Mus musculus Vdac3, Non-selective voltage-gated ion channel VDAC3 (entries 1 to 268 of 536)

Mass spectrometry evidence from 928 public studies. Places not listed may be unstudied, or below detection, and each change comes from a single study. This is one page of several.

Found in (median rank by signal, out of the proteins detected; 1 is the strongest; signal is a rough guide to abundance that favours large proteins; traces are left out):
- pluripotent stem cells  #64 of 7000 (1 study)
- hippocampal neurons  #84 of 7300 (2 studies, 75 to 92)
- Neuro-2a cells  #92 of 5200 (4 studies, 66 to 350)
- brainstem  #94 of 5000 (2 studies, 85 to 100)
- primary neurons  #100 of 5000 (2 studies, 74 to 130)
- testis  #110 of 5200 (9 studies, middle half 87 to 490)
- intestinal smooth muscle  #51 of 960 (1 study)
- cultured hippocampal neurons  #120 of 4400 (1 study)
- gastric epithelial cells  #130 of 4400 (1 study)
- GT1-7 cells  #120 of 3700 (1 study)
- intestinal villus  #65 of 1000 (1 study)
- gonadal white adipocytes  #180 of 7600 (1 study)
- NSC-34 cells  #170 of 6300 (1 study)
- mixed forebrain culture  #130 of 3300 (1 study)
- spinal cord  #120 of 3300 (5 studies, 110 to 340)
- germinal vesicle oocytes  #130 of 3800 (2 studies, 100 to 170)
- cortical cultures  #140 of 4200 (1 study)
- circle of Willis  #140 of 4000 (1 study)
- superior mesenteric artery  #110 of 2400 (1 study)
- EpH4 cells  #96 of 1800 (1 study)
- cortical cultures (Mus musculus with Human alphaherpesvirus 1)  #140 of 4100 (1 study)
- muscle-tendon junction  #140 of 3400 (1 study)
- intestinal crypt (Paneth cell-enriched)  #75 of 1000 (1 study)
- metaphase II oocytes  #100 of 1600 (1 study)
- left ventricle  #170 of 4600 (5 studies, 120 to 390)
- right ventricle  #170 of 4600 (3 studies, 110 to 460)
- hematopoietic progenitor cells  #210 of 6600 (1 study)
- extensor digitorum longus muscle  #150 of 3400 (2 studies, 120 to 190)
- colon epithelial cells  #180 of 4700 (5 studies, 130 to 310)
- cardiac outflow tract  #220 of 6200 (1 study)
- lymph node fibroblastic reticular cells  #150 of 2800 (1 study)
- middle cerebral artery  #92 of 1100 (1 study)
- thalamus  #200 of 5200 (2 studies, 200 to 210)
- glomeruli  #280 of 9700 (1 study)
- quadriceps muscle  #160 of 3100 (3 studies, 80 to 180)
- aortic root  #140 of 2400 (1 study)
- muscle  #170 of 3500 (3 studies, 140 to 220)
- astrocytes  #240 of 6800 (2 studies, 140 to 350)
- glomerular endothelial cells  #180 of 4000 (1 study)
- frontal cortex  #190 of 4200 (3 studies, 100 to 530)
- full-grown oocytes  #170 of 3200 (2 studies, 130 to 200)
- spinal cord stem cell cultures  #210 of 4900 (1 study)
- 2-cell embryo  #130 of 1800 (2 studies, 92 to 160)
- spinal cord macrophages  #270 of 8400 (1 study)
- pancreatic islets  #220 of 5500 (7 studies, 98 to 1100)
- 8-cell embryo  #130 of 1900 (4 studies, 110 to 210)
- peritoneal macrophages  #250 of 6800 (1 study)
- late 2-cell embryo  #220 of 5200 (2 studies, 160 to 290)
- spinal cord neural stem cells  #230 of 5400 (1 study)
- MII oocytes  #220 of 5200 (3 studies, 140 to 240)
- morula  #150 of 2400 (4 studies, 110 to 250)
- late 1-cell embryo  #230 of 5200 (2 studies, 180 to 270)
- podocytes  #230 of 5500 (2 studies, 130 to 330)
- cardiomyocytes  #130 of 1800 (3 studies, 100 to 140)
- activated T cells  #150 of 2300 (1 study)
- corpus callosum  #230 of 5100 (2 studies, 200 to 260)
- cerebral cortex  #220 of 4400 (16 studies, middle half 160 to 400)
- gastrocnemius muscle  #150 of 2300 (8 studies, middle half 130 to 170)
- 1-cell embryo  #140 of 2000 (2 studies, 94 to 200)
- skeletal muscle  #180 of 3000 (18 studies, middle half 110 to 290)
- skeletal muscle fibers  #130 of 1700 (2 studies, 120 to 140)
- IMG microglial cells  #290 of 7700 (2 studies)
- kidney glomerulus  #310 of 8800 (1 study)
- heart  #190 of 3300 (40 studies, middle half 170 to 250)
- soleus muscle  #180 of 2700 (9 studies, middle half 120 to 290)
- hippocampus  #220 of 4000 (49 studies, middle half 180 to 340)
- 4-cell embryo  #140 of 1700 (4 studies, 110 to 280)
- inhibitory forebrain neurons  #210 of 3800 (1 study)
- colon epithelium (Mus musculus with Citrobacter rodentium)  #290 of 6300 (1 study)
- cerebellum  #220 of 3500 (12 studies, middle half 150 to 290)
- triceps brachii muscle  #170 of 2000 (1 study)
- adipose tissue  #310 of 6500 (1 study)
- oocytes  #170 of 2000 (9 studies, middle half 140 to 200)
- liver-recruited macrophages  #260 of 4600 (1 study)
- C2C12 myotubes  #240 of 3800 (3 studies, 240 to 820)
- striatum  #270 of 4600 (10 studies, middle half 220 to 340)
- tibialis anterior muscle  #180 of 1900 (4 studies, 140 to 220)
- heart infarct border zone  #220 of 2900 (1 study)
- round spermatids  #320 of 6100 (2 studies, 140 to 490)
- olfactory bulb  #260 of 3600 (3 studies, 100 to 410)
- cortical neurons  #300 of 5200 (8 studies, middle half 180 to 710)
- cerebral microvessels  #200 of 2300 (1 study)
- MutuDC cells  #340 of 6400 (1 study)
- small cell lung cancer cells  #330 of 5700 (1 study)
- brain  #290 of 4400 (44 studies, middle half 180 to 450)
- hypothalamus  #270 of 3900 (9 studies, middle half 220 to 320)
- brown adipose tissue  #270 of 3800 (12 studies, middle half 230 to 380)
- reprogrammed hepatocytes  #270 of 3800 (1 study)
- γδT17 cells  #340 of 6100 (1 study)
- cortico-hippocampal neurons  #270 of 3800 (1 study)
- brain endothelial cells  #290 of 4300 (5 studies, 100 to 350)
- J774A.1 cells  #350 of 5900 (1 study)
- mini-oocytes  #350 of 6000 (1 study)
- AML12 cells  #290 of 4100 (3 studies, 220 to 390)
- intestinal epithelial cells  #390 of 7300 (1 study)
- cultured microglia  #390 of 7000 (1 study)
- blastocyst  #300 of 4200 (5 studies, 140 to 730)
- calvaria  #320 of 4600 (1 study)
- ovary  #390 of 6900 (2 studies, 380 to 400)
- heart left ventricle  #240 of 2500 (8 studies, middle half 170 to 270)
- splenic red pulp macrophages  #380 of 6400 (1 study)
- mesangial cells  #280 of 3500 (1 study)
- cortex  #240 of 2500 (5 studies, 200 to 510)
- Y1 cells  #280 of 3400 (1 study)
- ventral mesencephalon  #190 of 1500 (1 study)
- marginal zone B cells  #340 of 4900 (1 study)
- splenic marginal zone B cells  #340 of 4900 (1 study)
- tenocytes  #380 of 6200 (1 study)
- nucleus accumbens  #200 of 1700 (4 studies, 110 to 950)
- retinal progenitor cells  #340 of 4700 (1 study)
- motor cortex  #220 of 2100 (1 study)
- lineage-negative bone marrow cells  #310 of 4000 (1 study)
- medial forebrain bundle  #190 of 1500 (1 study)
- hepatocytes  #300 of 3600 (6 studies, 120 to 580)
- hepatoma cells  #460 of 8600 (1 study)
- Purkinje cells  #260 of 2600 (1 study)
- Hepa 1-6 cells  #400 of 6100 (2 studies, 360 to 430)
- lung fibroblasts  #430 of 7100 (1 study)
- primary myoblasts  #370 of 5000 (2 studies, 340 to 400)
- thymus  #460 of 7800 (3 studies, 320 to 480)
- medial prefrontal cortex  #260 of 2400 (1 study)
- small intestine epithelium  #340 of 4200 (2 studies, 330 to 360)
- C2C12 cells  #410 of 6100 (2 studies, 280 to 540)
- hippocampal CA pyramidal cell layer  #330 of 3800 (1 study)
- NCU10K cells  #320 of 3600 (1 study)
- microglia  #410 of 5600 (10 studies, middle half 210 to 610)
- suprachiasmatic nucleus  #210 of 1500 (1 study)
- small mesenteric artery  #180 of 1100 (1 study)
- natural killer cells  #370 of 4600 (2 studies, 350 to 390)
- tear fluid  #180 of 1100 (1 study)
- muscle stem cells  #420 of 5900 (2 studies, 360 to 480)
- caudate putamen  #210 of 1500 (1 study)
- 3T3-L1 adipocytes  #300 of 3000 (1 study)
- pelvis  #440 of 6100 (1 study)
- dorsal root ganglion  #500 of 7900 (3 studies, 410 to 830)
- cecum  #370 of 4200 (1 study)
- diaphragm  #440 of 6100 (1 study)
- forearm bone  #450 of 6400 (1 study)
- ventral tegmental area  #320 of 3200 (1 study)
- prefrontal cortex  #430 of 5600 (4 studies, 180 to 610)
- flexor digitorum brevis muscle  #240 of 1700 (1 study)
- cecal submucosal edema  #270 of 2100 (1 study)
- ML-1 cells  #490 of 7000 (1 study)
- retina  #330 of 3100 (15 studies, middle half 270 to 450)
- subcutaneous white adipose tissue  #470 of 6100 (3 studies, 240 to 620)
- bone marrow-derived dendritic cells  #320 of 2900 (2 studies, 170 to 480)
- Hoxb8-derived neutrophils  #380 of 3900 (1 study)
- granulosa cells  #340 of 3200 (1 study)
- KP-1 cells  #370 of 3600 (1 study)
- blood progenitor cells  #560 of 8300 (1 study)
- Hoxb8-derived macrophages  #450 of 5100 (2 studies, 380 to 520)
- thoracic aorta  #420 of 4400 (2 studies, 240 to 600)
- intestinal organoids  #430 of 4600 (3 studies, 340 to 880)
- ear dermis  #280 of 2000 (1 study)
- cortical GFP-negative cells  #400 of 3900 (2 studies, 260 to 540)
- skin fibroblasts  #470 of 5400 (1 study)
- MIN6 cells  #480 of 5600 (2 studies, 220 to 750)
- forebrain excitatory neurons  #440 of 4700 (1 study)
- cancer-associated fibroblasts  #480 of 5500 (1 study)
- neural retina  #520 of 6200 (2 studies, 290 to 740)
- paw skin  #550 of 6900 (2 studies, 410 to 680)
- spleen  #530 of 6600 (11 studies, middle half 370 to 990)
- spermatogonia  #510 of 5900 (2 studies, 300 to 710)
- embryonic fibroblasts  #460 of 4800 (26 studies, middle half 290 to 760)
- dentate gyrus granule cell layer  #410 of 3700 (1 study)
- primary hepatocytes  #470 of 4900 (2 studies, 370 to 570)
- activated B cells  #590 of 7800 (2 studies, 400 to 780)
- kidney  #460 of 4600 (28 studies, middle half 350 to 760)
- stomach  #600 of 7700 (3 studies, 430 to 620)
- femur  #540 of 6200 (1 study)
- cortical thymic epithelial cells  #370 of 2900 (1 study)
- cortical astrocytes  #430 of 3900 (2 studies, 350 to 500)
- B16-F10 cells  #600 of 7400 (1 study)
- large intestine  #590 of 7300 (1 study)
- spleen B cells  #540 of 5900 (2 studies, 380 to 700)
- E0771 cells  #540 of 6000 (1 study)
- oocytes and preimplantation embryos  #360 of 2600 (1 study)
- embryo  #520 of 5400 (2 studies, 380 to 670)
- Pfa1 embryonic fibroblasts  #310 of 1900 (1 study)
- submandibular gland  #450 of 3900 (1 study)
- back skin dermis  #320 of 1900 (1 study)
- KPK cells  #450 of 3700 (1 study)
- LM3 cells  #570 of 5800 (1 study)
- reticulocytes  #340 of 2000 (1 study)
- embryonic cerebral cortex  #590 of 6200 (2 studies, 220 to 970)
- calvarial osteoblasts  #530 of 4800 (1 study)
- TtT/GF cells  #340 of 2000 (1 study)
- head  #580 of 5800 (1 study)
- CT26 cells  #350 of 2100 (1 study)
- neural progenitor cells  #490 of 4000 (2 studies, 470 to 510)
- MEF cells  #570 of 5100 (1 study)
- pulmonary artery smooth muscle cells  #370 of 2200 (1 study)
- macrophages  #590 of 5500 (2 studies, 340 to 840)
- cortical projection neurons  #300 of 1400 (1 study)
- activated splenocytes  #570 of 5000 (1 study)
- bone marrow  #410 of 2600 (5 studies, 300 to 870)
- liver sinusoidal endothelial cells  #650 of 6500 (1 study)
- fetal liver HSPCs  #500 of 3800 (1 study)
- lung neutrophils  #520 of 4000 (2 studies, 400 to 630)
- proximal colon  #640 of 5900 (1 study)
- bone marrow-derived macrophages  #500 of 3600 (13 studies, middle half 380 to 570)
- aorta  #500 of 3600 (5 studies, 330 to 840)
- liver endothelial cells  #540 of 4100 (1 study)
- embryonic stem cells  #600 of 4900 (26 studies, middle half 440 to 700)
- BV-2 cells  #670 of 6000 (5 studies, 360 to 2100)
- sublingual gland  #540 of 3900 (1 study)
- colon  #510 of 3400 (11 studies, middle half 360 to 800)
- RAW264.7 cells  #610 of 4900 (5 studies, 540 to 1200)
- jejunum  #590 of 4500 (4 studies, 190 to 640)
- gonadal adipose tissue  #700 of 6400 (1 study)
- pre-B cells  #480 of 3000 (2 studies, 400 to 560)
- Hoxb8 progenitor cells  #600 of 4800 (1 study)
- T cells  #630 of 5100 (4 studies, 430 to 770)
- lung tumor  #620 of 5000 (2 studies, 510 to 740)
- preCFU-E bone marrow progenitors  #590 of 4400 (1 study)
- lung  #630 of 5000 (21 studies, middle half 460 to 1200)
- hippocampal slice culture  #370 of 1800 (1 study)
- bone marrow-derived dendritic cells (Mus musculus with Murine coronavirus)  #450 of 2600 (1 study)
- CD4+ T cells  #700 of 6100 (9 studies, middle half 660 to 1000)
- bone marrow pro/pre-B cells  #580 of 4200 (1 study)
- blood myeloid cells  #690 of 6000 (1 study)
- preosteoclasts  #670 of 5600 (1 study)
- urine  #310 of 1200 (2 studies, 140 to 490)
- preMegE bone marrow progenitors  #590 of 4200 (1 study)
- distal colon  #700 of 6000 (1 study)
- glomerulus  #590 of 4200 (5 studies, 180 to 1200)
- spermatocytes  #760 of 7000 (1 study)
- T-cell blasts  #590 of 4100 (1 study)
- alveolar macrophages  #580 of 4000 (1 study)
- feces  #290 of 990 (1 study)
- CD8+ T cells  #750 of 6500 (15 studies, middle half 590 to 1100)
- cone photoreceptors  #310 of 1100 (1 study)
- alveolar type 2 cells  #580 of 3700 (1 study)
- naive CD8+ T cells  #660 of 4700 (2 studies, 580 to 730)
- neural stem cells  #570 of 3600 (4 studies, 390 to 1100)
- pancreas  #500 of 2700 (5 studies, 200 to 840)
- sperm  #630 of 4200 (3 studies, 160 to 660)
- muscle satellite cells  #500 of 2700 (1 study)
- RAW264.7 cells (Mus musculus with Streptococcus suis)  #520 of 2800 (1 study)
- feces (microbial community with Mus musculus)  #220 of 500 (2 studies, 200 to 230)
- osteoclasts  #570 of 3400 (1 study)
- cytotoxic T cells  #800 of 6600 (5 studies, 580 to 830)
- Pfa1 cells  #630 of 4100 (1 study)
- rectus femoris muscle  #510 of 2700 (1 study)
- neuroblastoma tumor  #900 of 8200 (2 studies, 480 to 1300)
- lymph node T cells  #830 of 7000 (1 study)
- liver  #680 of 4500 (93 studies, middle half 460 to 940)
- colon enterocytes  #390 of 1500 (1 study)
- trachea  #360 of 1300 (1 study)
- subcutaneous adipose tissue  #800 of 6200 (2 studies, 760 to 840)
- plantaris muscle  #180 of 300 (1 study)
- colon absorptive progenitor cells  #420 of 1600 (1 study)
- cortical neurons (Mus musculus with West Nile virus)  #720 of 4800 (1 study)
- N9 microglia  #830 of 6300 (1 study)
- LLC cells  #780 of 5500 (1 study)
- pericytes  #760 of 5000 (1 study)
- tail tendon  #520 of 2300 (1 study)
- colonic mucus  #420 of 1500 (1 study)
- BMA3.1A7 cells  #810 of 5500 (1 study)
- leukemia stem cells  #850 of 6100 (2 studies, 640 to 1100)
- CLU177 cells  #700 of 4100 (1 study)
- sciatic nerve  #880 of 6400 (5 studies, 750 to 1200)
- dentate gyrus  #680 of 3800 (2 studies, 380 to 970)
- intestine  #860 of 6000 (4 studies, 400 to 1400)
- forebrain  #760 of 4700 (2 studies, 520 to 1000)
- tendon  #600 of 3000 (2 studies, 79 to 1100)
- Ba/F3 cells  #780 of 4900 (3 studies, 520 to 1400)
- CGR8 cells  #880 of 6000 (1 study)